CTHT_0062190 RRM domain-containing protein in Chaetomium thermophilum [G0SE27]

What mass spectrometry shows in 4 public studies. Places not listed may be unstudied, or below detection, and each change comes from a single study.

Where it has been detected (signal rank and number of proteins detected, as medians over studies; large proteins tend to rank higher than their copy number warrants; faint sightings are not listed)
- mycelium	#820 of 3700 (1 study)
- cultured cells	#1100 of 5000 (1 study)

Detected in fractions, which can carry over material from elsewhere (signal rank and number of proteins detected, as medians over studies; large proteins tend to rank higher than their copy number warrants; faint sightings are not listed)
- cultured cells, high-molecular-weight SEC fractions	#170 of 3000 (1 study)

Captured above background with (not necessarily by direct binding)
- SND3-TwinStrep/CCDC47-FLAG pull-down vs wild-type control pull-down, both in the ribosome-pellet fraction — ribosome-pellet fraction of anti-FLAG pull-downs from Chaetomium thermophilum membranes — quantified only in SND3/CCDC47 pellet (n=4)